RNA polymerase Rpb6 (BT_0574), Bacteroides thetaiotaomicron

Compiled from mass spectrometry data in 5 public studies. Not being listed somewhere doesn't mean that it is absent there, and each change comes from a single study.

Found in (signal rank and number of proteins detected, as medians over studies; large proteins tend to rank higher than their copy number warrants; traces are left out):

  cultured cells — #370 of 1900 (4 studies, 110 to 750)
  cultured cells (Bacteroides thetaiotaomicron with Agathobacter rectalis) — #570 of 2000 (1 study)

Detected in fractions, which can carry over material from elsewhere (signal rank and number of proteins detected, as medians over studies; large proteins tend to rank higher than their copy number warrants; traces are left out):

  cultured cells, membranes — #500 of 3200 (1 study)

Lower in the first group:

  Bacteroides thetaiotaomicron VPI-5482 cultures in minimal medium; egg-white protein vs glucose as sole carbon source: 2.7-fold (n=3)
  Bacteroides thetaiotaomicron VPI-5482 cultures in minimal medium; soy protein vs glucose as sole carbon source: 2.3-fold (n=3)